3-Caffeoylquinic acid

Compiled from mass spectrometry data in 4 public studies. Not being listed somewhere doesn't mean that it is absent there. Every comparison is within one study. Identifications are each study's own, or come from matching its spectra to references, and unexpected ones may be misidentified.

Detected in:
* leaf (Lactuca sativa)	2 studies
* leaf (Populus tremula x Populus tremuloides)	1 study
* ovary (Solanum lycopersicum)	1 study

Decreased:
* green LED (510 nm) vs white fluorescent light, 1 day at 300 µmol/(m2 s) [third leaf of red leaf lettuce (cv. Banchu Red Fire) seedlings grown hydroponically]: 1.7x (n=5)
* green LED (524 nm) vs white fluorescent light, 1 day at 300 µmol/(m2 s) [third leaf of red leaf lettuce (cv. Banchu Red Fire) seedlings grown hydroponically]: 3.3x (n=5)
* red LED (680 nm) vs white fluorescent light, 1 day at 300 µmol/(m2 s) [third leaf of red leaf lettuce (cv. Banchu Red Fire) seedlings grown hydroponically]: 4.6x (n=5)